Mus musculus Man1a (Mannosidase 1, alpha) [A0A1W2P788]

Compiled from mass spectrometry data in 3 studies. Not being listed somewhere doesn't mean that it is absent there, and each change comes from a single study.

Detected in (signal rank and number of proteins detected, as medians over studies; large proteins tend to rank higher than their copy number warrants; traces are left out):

* Th2 cells; no. 3200 of 7100 (1 study)
* fibroblasts; no. 4000 of 7900 (1 study)
* posterior presomitic mesoderm; no. 4200 of 7800 (1 study)
* somites; no. 4300 of 7800 (1 study)
* anterior presomitic mesoderm; no. 4400 of 7800 (1 study)